Knr4/Smi1-like domain-containing protein (PA5527), Pseudomonas aeruginosa [Q9HT46]

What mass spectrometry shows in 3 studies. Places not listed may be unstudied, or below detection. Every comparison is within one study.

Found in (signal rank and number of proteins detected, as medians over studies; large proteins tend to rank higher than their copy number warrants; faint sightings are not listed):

  cultured cells  rank 1500 of 3800 (3 studies, 780 to 1600)

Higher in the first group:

  10 µM D3 vs DMSO, in Pseudomonas aeruginosa PAO1 cells: 1.6-fold (n=4)

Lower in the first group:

  piperacillin (4 h) vs untreated 4 h control, in Pseudomonas aeruginosa clinical isolate LESB58 grown in cation-adjusted Mueller-Hinton broth: 3.9-fold (n=4)